Title: Cul2 Cullin 2, isoform A in Drosophila melanogaster [Q9V9R2]

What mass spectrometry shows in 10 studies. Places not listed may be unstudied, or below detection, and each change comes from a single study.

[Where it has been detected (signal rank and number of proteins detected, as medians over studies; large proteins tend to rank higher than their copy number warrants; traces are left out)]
S2R+ cells; rank 970 of 4200 (1 study)
head; rank 1600 of 5300 (3 studies, 1000 to 2200)
testis; rank 1700 of 5700 (1 study)
prepupa; rank 2100 of 6900 (1 study)
larva; rank 2600 of 5100 (2 studies, 2300 to 2900)

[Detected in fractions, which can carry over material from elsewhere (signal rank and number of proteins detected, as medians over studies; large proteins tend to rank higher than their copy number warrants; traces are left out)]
S2 cells, lipid droplets; rank 790 of 4100 (1 study)
L2-4 cells, cytoplasm; rank 880 of 3300 (1 study)

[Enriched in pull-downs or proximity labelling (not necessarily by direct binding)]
immunoprecipitates from synaptosome preparations of adult Drosophila melanogaster heads | anti-BRP immunoprecipitation vs IgG control | 7.4x (n=4)